== Whole-cell proteome of Treponema medium strain T19 from bovine digital dermatitis (rows 1–184 of 736) ==

Strain T19 is a T. medium-like treponeme isolated from a digital dermatitis lesion in UK cattle. It is the bovine counterpart of a human oral T. medium strain and carries a large duplicated region containing stress-related genes. Cultured cells were lysed in SDS, digested with trypsin and analysed by shotgun LC-MS/MS against the strain's predicted proteins.

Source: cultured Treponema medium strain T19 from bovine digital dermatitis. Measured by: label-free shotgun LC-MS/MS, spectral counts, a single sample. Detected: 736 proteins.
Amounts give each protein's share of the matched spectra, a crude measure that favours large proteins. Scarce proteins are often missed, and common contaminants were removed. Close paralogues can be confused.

Cytoplasmic filament protein A (HMPREF9195_01618) [A0AA87TEN0]: 19000 ppm; Pyruvate:ferredoxin (Flavodoxin) oxidoreductase (HMPREF9195_00206) [A0AA87NRN2]: 19000 ppm; Pyruvate, phosphate dikinase (HMPREF9195_01459) [A0AA87NQM2]: 17000 ppm; Cadherin domain-containing protein (HMPREF9195_00103) [A0AA87THL0]: 13000 ppm; Phosphate/phosphite/phosphonate ABC transporter, periplasmic binding protein (HMPREF9195_00024) [A0AA87TFY4]: 13000 ppm; Elongation factor Tu (tuf) [A0AA87NW34]: 12000 ppm; Flagellar filament outer layer protein FlaA (HMPREF9195_00014) [A0AA87NNU0]: 11000 ppm; Chaperone protein DnaK (dnaK) [A0AA87TFF2]: 10000 ppm; Chaperonin GroEL (groEL) [A0AA87TFM2]: 9800 ppm; ABC transporter substrate-binding protein PnrA-like domain-containing protein (HMPREF9195_01189) [A0AA87NRV4]: 9600 ppm; Cyclohex-1-ene-1-carbonyl-CoA dehydrogenase (HMPREF9195_00088) [A0AA87THK4]: 8800 ppm; Alcohol dehydrogenase iron-type/glycerol dehydrogenase GldA domain-containing protein (HMPREF9195_01532) [A0AA87TG55]: 7900 ppm.
Peptidase Do (HMPREF9195_00535) [A0AA87NSB3]: 7800 ppm; ABC transporter substrate-binding protein (HMPREF9195_00521) [A0AA87NSU5]: 7600 ppm; P83100 family protein (HMPREF9195_00864) [A0AA87NV34]: 7200 ppm; Electron transfer flavoprotein alpha/beta-subunit N-terminal domain-containing protein (HMPREF9195_00089) [A0AA87NU80]: 7100 ppm; Flagellar filament outer layer protein FlaA (HMPREF9195_00015) [A0AA87NS52]: 7100 ppm; Chaperonin GroEL (groL) [A0A0B7GQ81]: 6900 ppm; D-lactate dehydrogenase (HMPREF9195_01426) [A0AA87NM46]: 6700 ppm; Glutaconyl-CoA decarboxylase subunit alpha (HMPREF9195_01433) [A0AA87TER5]: 6500 ppm; Glycine/betaine/sarcosine/D-proline reductase family selenoprotein B (HMPREF9195_00486) [A0AA87TFR0]: 6300 ppm; DUF3798 domain-containing protein (HMPREF9195_00036) [A0AA87NW78]: 6200 ppm; Glutaconate CoA-transferase subunit A (HMPREF9195_01431) [A0AA87NU66]: 6100 ppm; Extracellular solute-binding protein (HMPREF9195_01649) [A0AA87TEN7]: 5900 ppm.
Methyl-accepting chemotaxis protein (HMPREF9195_00325) [A0AA87NN47]: 5800 ppm; 4-hydroxybutyryl-CoA dehydratase/vinylacetyl-CoA-Delta-isomerase (HMPREF9195_01869) [A0AA87NQI7]: 5800 ppm; Glyceraldehyde-3-phosphate dehydrogenase (HMPREF9195_01187) [A0AA87NQA6]: 5700 ppm; Thioredoxin (HMPREF9195_02120) [A0AA87TEA1]: 5500 ppm; Flagellin (HMPREF9195_00385) [A0AA87NND2]: 5400 ppm; ArgE/DapE family peptidase (HMPREF9195_02074) [A0AA87TE75]: 5300 ppm; Multiple sugar transport system substrate-binding protein (HMPREF9195_01391) [A0AA87NRL8]: 5200 ppm; Flagellin (HMPREF9195_01236) [A0AA87NQR5]: 5200 ppm; Ig-like domain-containing protein (HMPREF9195_01375) [A0AA87TGB8]: 5200 ppm; Glyceraldehyde-3-phosphate dehydrogenase (gapA) [A0A0B7GZA6]: 5100 ppm; Chemotaxis phosphatase CheX-like domain-containing protein (HMPREF9195_02114) [A0AA87NPF9]: 4900 ppm; ABC transporter substrate-binding protein PnrA-like domain-containing protein (HMPREF9195_00118) [A0AA87THL6]: 4700 ppm.
Uncharacterized protein (HMPREF9195_00429) [A0AA87NTM1]: 4700 ppm; PpiC domain-containing protein (HMPREF9195_00652) [A0AA87NS34]: 4500 ppm; Cytidylate kinase (cmk) [A0AA87NSD3]: 4300 ppm; Pyruvate, phosphate dikinase (HMPREF9195_01616) [A0AA87NSD1]: 4200 ppm; NADP-dependent alcohol dehydrogenase (HMPREF9195_02200) [A0AA87TDY3]: 4200 ppm; Elongation factor G (HMPREF9195_01723) [A0AA87TE98]: 4100 ppm; ABC transporter substrate-binding protein PnrA-like domain-containing protein (HMPREF9195_01007) [A0AA87NMG1]: 4100 ppm; Alcohol dehydrogenase iron-type/glycerol dehydrogenase GldA domain-containing protein (HMPREF9195_02382) [A0AA87TDX6]: 4100 ppm; ADP-ribosylglycohydrolase (HMPREF9195_01188) [A0AA87NMG5]: 4100 ppm; Aspartate ammonia-lyase (HMPREF9195_00168) [A0AA87NP35]: 4100 ppm; Large ribosomal subunit protein uL5 (rplE) [A0AA87TFT1]: 3900 ppm; Dipeptidase (HMPREF9195_00559) [A0AA87NTU3]: 3900 ppm.
V-type ATP synthase alpha chain (atpA) [A0AA87NS60]: 3800 ppm; Elongation factor Tu (tufA) [A0A0B7GXP9]: 3800 ppm; Ornithine carbamoyltransferase (HMPREF9195_01151) [A0AA87TEX5]: 3700 ppm; Uncharacterized protein (TPHV1_370014) [A0A0B7GUZ9]: 3700 ppm; Phosphate acetyltransferase (HMPREF9195_00377) [A0AA87NUD3]: 3700 ppm; Chemotaxis protein CheY (cheY) [A0A0B7GSC5]: 3700 ppm; Elongation factor Ts (tsf) [A0AA87TEG1]: 3700 ppm; Flagellar filament outer layer protein (HMPREF9195_02104) [A0AA87TE87]: 3600 ppm; Electron transfer flavoprotein subunit alpha (HMPREF9195_00090) [A0AA87NNY1]: 3500 ppm; S-adenosyl-l-methionine hydroxide adenosyltransferase C-terminal domain-containing protein (HMPREF9195_00383) [A0AA87TH62]: 3500 ppm; Alkyl hydroperoxide reductase C (HMPREF9195_01666) [A0AA87TEP1]: 3400 ppm; 4Fe-4S ferredoxin-type domain-containing protein (HMPREF9195_02062) [A0AA87TFS3]: 3400 ppm.
pyridoxal kinase (HMPREF9195_00543) [A0AA87THB8]: 3400 ppm; Transcription termination factor Rho (rho) [A0AA87NL78]: 3400 ppm; DUF1565 domain-containing protein (HMPREF9195_00873) [A0AA87NR68]: 3400 ppm; Glycine reductase complex component B alpha and beta (HMPREF9195_00487) [A0AA87TFS1]: 3400 ppm; Fructose-bisphosphate aldolase class 1 (fda) [A0AA87NQC8]: 3300 ppm; Lipoprotein (HMPREF9195_02372) [A0AA87NN64]: 3300 ppm; 5'-Nucleotidase C-terminal domain-containing protein (HMPREF9195_01411) [A0AA87NRB0]: 3200 ppm; Periplasmic binding protein domain-containing protein (HMPREF9195_00529) [A0AA87NTS4]: 3200 ppm; Leucine-rich repeat domain-containing protein (HMPREF9195_01438) [A0AA87NLN1]: 3200 ppm; ABC transporter domain-containing protein (HMPREF9195_00035) [A0AA87NUV6]: 3200 ppm; M3 family oligoendopeptidase (HMPREF9195_00011) [A0AA87THH3]: 3100 ppm; Outer membrane protein assembly factor BamA (HMPREF9195_01345) [A0AA87NRY2]: 3100 ppm.
Proline--tRNA ligase (proS) [A0AA87NRP9]: 3000 ppm; Large ribosomal subunit protein bL12 (rplL) [A0A0B7GZL7]: 3000 ppm; Glutaconate CoA-transferase subunit B (HMPREF9195_01432) [A0AA87TER8]: 3000 ppm; NAD-dependent epimerase/dehydratase domain-containing protein (HMPREF9195_00877) [A0AA87NRU9]: 3000 ppm; KaiC-like domain-containing protein (HMPREF9195_00760) [A0AA87NS20]: 2800 ppm; Cytosol non-specific dipeptidase (HMPREF9195_00954) [A0AA87TF44]: 2700 ppm; Lipoprotein (HMPREF9195_01508) [A0AA87NQS1]: 2700 ppm; DUF5940 domain-containing protein (HMPREF9195_01244) [A0AA87TGM3]: 2700 ppm; PpiC domain-containing protein (HMPREF9195_01846) [A0AA87TEE2]: 2600 ppm; Beta sliding clamp (HMPREF9195_00790) [A0AA87TFA2]: 2600 ppm; Nucleotide sugar dehydrogenase (HMPREF9195_00266) [A0AA87NT00]: 2600 ppm; Phosphoglucomutase (HMPREF9195_01812) [A0AA87NTH3]: 2600 ppm.
Ig-like domain-containing protein (HMPREF9195_00750) [A0AA87TFF9]: 2600 ppm; Protein QmcA (HMPREF9195_01783) [A0AA87TEC0]: 2600 ppm; Glycosyl hydrolase family 13 catalytic domain-containing protein (HMPREF9195_02376) [A0AA87NNQ5]: 2600 ppm; ATP-dependent 6-phosphofructokinase (pfkA) [A0AA87TGX3]: 2500 ppm; Uridine phosphorylase (HMPREF9195_00019) [A0AA87NT45]: 2500 ppm; (R)-2-hydroxyglutaryl-CoA dehydratase subunit alpha (HMPREF9195_01436) [A0AA87TGD5]: 2500 ppm; OmpA-like domain-containing protein (HMPREF9195_00885) [A0AA87NSX2]: 2500 ppm; CobW C-terminal domain-containing protein (HMPREF9195_02029) [A0AA87TE72]: 2400 ppm; Sec translocon accessory complex subunit YajC (HMPREF9195_00362) [A0AA87NVK5]: 2400 ppm; Elongation factor G (fusA) [A0A0B7GY56]: 2400 ppm; TolC family type I secretion outer membrane protein (HMPREF9195_01092) [A0AA87TF24]: 2400 ppm; Enolase (eno) [A0AAE6M6D2]: 2300 ppm.
Tetratricopeptide repeat protein (HMPREF9195_00105) [A0AA87NNY9]: 2300 ppm; M18 family aminopeptidase (HMPREF9195_01583) [A0AA87NQY1]: 2300 ppm; Uncharacterized protein (HMPREF9195_00544) [A0AA87NTT5]: 2300 ppm; Deacetylase PdaC domain-containing protein (HMPREF9195_01184) [A0AA87NS56]: 2300 ppm; DNA-directed RNA polymerase subunit beta' (rpoC) [A0A0B7GUF6]: 2300 ppm; 8-amino-7-ketopelargonate synthase (HMPREF9195_00876) [A0AA87NRD8]: 2200 ppm; ABC transporter substrate-binding protein (HMPREF9195_00398) [A0AA87TH68]: 2200 ppm; Flagellin (HMPREF9195_00384) [A0AA87NTH9]: 2200 ppm; Flagellar filament 33 kDa core protein (P21989): 2200 ppm; DUF4398 domain-containing protein (HMPREF9195_01441) [A0AA87NM54]: 2200 ppm; 3-hydroxybutyryl-CoA dehydrogenase (HMPREF9195_00258) [A0AA87TFI9]: 2200 ppm; Glucose/galactose-binding lipoprotein (mglB) [A0A0B7GVQ8]: 2200 ppm.
Peptidase M20 dimerisation domain-containing protein (HMPREF9195_00458) [A0AA87TFN8]: 2200 ppm; Chemotaxis protein CheY (HMPREF9195_02113) [A0AA87NQ80]: 2200 ppm; Ribosome-binding ATPase YchF (ychF) [A0AA87NRC4]: 2100 ppm; Acetyl-CoA C-acetyltransferase (HMPREF9195_01621) [A0AA87TEM2]: 2100 ppm; Glutamate synthase (NADPH), homotetrameric (HMPREF9195_00911) [A0AA87TGR8]: 2100 ppm; V-type proton ATPase subunit E (HMPREF9195_00221) [A0AA87NSX1]: 2100 ppm; Uncharacterized protein (HMPREF9195_00473) [A0AA87TFP1]: 2100 ppm; Benzoyl-CoA reductase, subunit C (HMPREF9195_01437) [A0AA87NRR8]: 2100 ppm; Glucose/galactose-binding lipoprotein (HMPREF9195_01199) [A0AA87NS62]: 2000 ppm; PTS EIIA type-2 domain-containing protein (HMPREF9195_00897) [A0AA87TFD1]: 2000 ppm; Tetratricopeptide repeat-like domain-containing protein (HMPREF9195_00139) [A0AA87NU22]: 2000 ppm; Uridylate kinase (HMPREF9195_01489) [A0AA87NPX6]: 1900 ppm.
Selenium metabolism protein SsnA (HMPREF9195_02063) [A0AA87NQC9]: 1900 ppm; Beta-ketoacyl-[acyl-carrier-protein] synthase III (fabH) [A0AA87NVR5]: 1900 ppm; peptidylprolyl isomerase (HMPREF9195_00363) [A0AA87TFK2]: 1900 ppm; Malate dehydrogenase (Oxaloacetate-decarboxylating) (HMPREF9195_00503) [A0AA87NTG2]: 1900 ppm; Peptidase S9 prolyl oligopeptidase catalytic domain-containing protein (HMPREF9195_01366) [A0AA87NQJ8]: 1900 ppm; Aspartate--tRNA(Asp/Asn) ligase (aspS) [A0AA87TEY6]: 1900 ppm; DNA gyrase subunit A (gyrA) [A0AA87NPH2]: 1900 ppm; Microcystin LR degradation protein MlrC (HMPREF9195_01394) [A0AA87NPS9]: 1900 ppm; Alcohol dehydrogenase iron-type/glycerol dehydrogenase GldA domain-containing protein (HMPREF9195_00944) [A0AA87NMD1]: 1900 ppm; Efflux transporter, RND family, MFP subunit (HMPREF9195_01094) [A0AA87TF36]: 1800 ppm; 2-hydroxyacyl-CoA dehydratase subunit D (fldB) [A0A0B7GS50]: 1800 ppm; Peroxiredoxin (HMPREF9195_00992) [A0AA87NME5]: 1800 ppm.
ABC transporter domain-containing protein (HMPREF9195_02272) [A0AA87NKU6]: 1800 ppm; Peptide chain release factor 1 (prfA) [A0AA87NP85]: 1800 ppm; Purine nucleoside phosphorylase (HMPREF9195_00409) [A0AA87TFM3]: 1800 ppm; Treponemal membrane protein A (HMPREF9195_01440) [A0AA87NPU8]: 1800 ppm; DNA-directed RNA polymerase subunit beta (rpoB) [A0A0B7GX19]: 1800 ppm; Putative K(+)-stimulated pyrophosphate-energized sodium pump (hppA) [A0AA87NN75]: 1700 ppm; HEAT repeat domain-containing protein (HMPREF9195_01524) [A0AA87NPX7]: 1700 ppm; 3-hydroxybutyryl-CoA dehydratase (HMPREF9195_00257) [A0AA87TFH5]: 1700 ppm; Inosine-5'-monophosphate dehydrogenase (HMPREF9195_00838) [A0AA87TFB7]: 1700 ppm; thymidine phosphorylase (HMPREF9195_00542) [A0AA87TFQ6]: 1600 ppm; Peptidyl-prolyl cis-trans isomerase (HMPREF9195_00806) [A0AA87TFA8]: 1600 ppm; Large ribosomal subunit protein bL21 (rplU) [A0AA87NUY0]: 1600 ppm.
Chemotaxis protein CheW (HMPREF9195_02115) [A0AA87NPI0]: 1600 ppm; Uncharacterized protein (HMPREF9195_02368) [A0AA87TFG2]: 1600 ppm; B3/B4 tRNA-binding domain-containing protein (HMPREF9195_01531) [A0AA87TEJ6]: 1600 ppm; DUF4878 domain-containing protein (HMPREF9195_01816) [A0AA87TED2]: 1600 ppm; Flagellin (flaB) [A0A0B7GSK7]: 1600 ppm; Ig-like domain-containing protein (HMPREF9195_00510) [A0AA87TFS6]: 1600 ppm; Uncharacterized protein (HMPREF9195_00962) [A0AA87NMW7]: 1600 ppm; Uncharacterized protein (HMPREF9195_01049) [A0AA87TF90]: 1600 ppm; Large ribosomal subunit protein uL23 (rplW) [A0AA87NTN3]: 1600 ppm; Flagellar hook protein FlgE (HMPREF9195_01563) [A0AA87NRA0]: 1600 ppm; Ferritin (HMPREF9195_01445) [A0AA87NSR1]: 1600 ppm; 4-phosphoerythronate dehydrogenase (pdxB) [A0A0B7GX89]: 1600 ppm.
AAA+ ATPase domain-containing protein (HMPREF9195_02261) [A0AA87NSS3]: 1600 ppm; Uncharacterized protein (HMPREF9195_01223) [A0AA87NUK7]: 1600 ppm; Hexokinase (HMPREF9195_01356) [A0AA87TEV2]: 1500 ppm; CTP synthase (pyrG) [A0AA87NRH1]: 1500 ppm; LemA family protein (HMPREF9195_01831) [A0AA87TED7]: 1500 ppm; Carbamate kinase (HMPREF9195_01152) [A0AA87TGI9]: 1500 ppm; Probable sugar-binding periplasmic protein (HMPREF9195_00152) [A0AA87NSF0]: 1500 ppm; Chaperone protein ClpB (clpB) [A0AA87TF51]: 1500 ppm; Chemotaxis protein CheA (HMPREF9195_02116) [A0AA87NRA4]: 1500 ppm; Flagellar biosynthesis protein FlhA (flhA) [A0AA87TEL3]: 1500 ppm; Uncharacterized protein TP-0789 domain-containing protein (HMPREF9195_01203) [A0AA87NMH0]: 1500 ppm; Uncharacterized protein (HMPREF9195_01359) [A0AA87TGH2]: 1500 ppm.
Guanylate cyclase domain-containing protein (HMPREF9195_00536) [A0AA87NSV4]: 1500 ppm; Uncharacterized protein (HMPREF9195_01512) [A0AA87NTU1]: 1400 ppm; RNA-binding protein KhpB (khpB) [A0AA87TFL8]: 1400 ppm; C4-type zinc ribbon domain-containing protein (HMPREF9195_02183) [A0AA87NQI1]: 1400 ppm; Glycine reductase (HMPREF9195_01245) [A0AA87NS86]: 1400 ppm; protein-glutamate O-methyltransferase (HMPREF9195_01479) [A0AA87NST8]: 1400 ppm; Aspartyl/glutamyl-tRNA(Asn/Gln) amidotransferase subunit B (gatB) [A0AA87TEE4]: 1400 ppm; Tetratricopeptide repeat protein (HMPREF9195_01584) [A0AA87NQ19]: 1400 ppm; Uncharacterized protein (HMPREF9195_01048) [A0AA87TFA0]: 1300 ppm; Probable tRNA sulfurtransferase (thiI) [A0AA87TEW9]: 1300 ppm; 4-hydroxybutyrate CoA-transferase (HMPREF9195_01873) [A0AA87NTL5]: 1300 ppm; Nucleotidyl transferase domain-containing protein (HMPREF9195_01966) [A0AA87TEI5]: 1300 ppm.
Aminopeptidase (HMPREF9195_01601) [A0AA87NSB9]: 1300 ppm; HDOD domain-containing protein (HMPREF9195_00909) [A0AA87TF59]: 1300 ppm; Trans-2-enoyl-CoA reductase (fabV) [A0AA87NUI4]: 1300 ppm; Uncharacterized protein (HMPREF9195_01592) [A0AA87TG80]: 1300 ppm.

The cytoplasmic filament protein CfpA and pyruvate:ferredoxin oxidoreductase lead the list, followed by pyruvate, phosphate dikinase, a cadherin domain protein and a periplasmic phosphate/phosphonate-binding protein. Enzymes of glutamate fermentation via glutaconate rank high, including glutaconyl-CoA decarboxylase, glutaconate CoA-transferase and 4-hydroxybutyryl-CoA dehydratase. Flagellar filament proteins and the chaperones DnaK and GroEL are also abundant.